**Drosophila melanogaster Hsp60C (60 kDa heat shock protein homolog 2, mitochondrial)**

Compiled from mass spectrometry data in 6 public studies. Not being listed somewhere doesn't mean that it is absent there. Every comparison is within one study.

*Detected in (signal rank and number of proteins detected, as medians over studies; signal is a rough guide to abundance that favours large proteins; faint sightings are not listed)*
testis: no. 6 of 5700 (1 study)
whole body: no. 440 of 4300 (2 studies, 360 to 530)
male accessory gland: no. 940 of 1500 (1 study)
flight muscle: no. 1300 of 2200 (1 study)
head: no. 2900 of 5300 (1 study)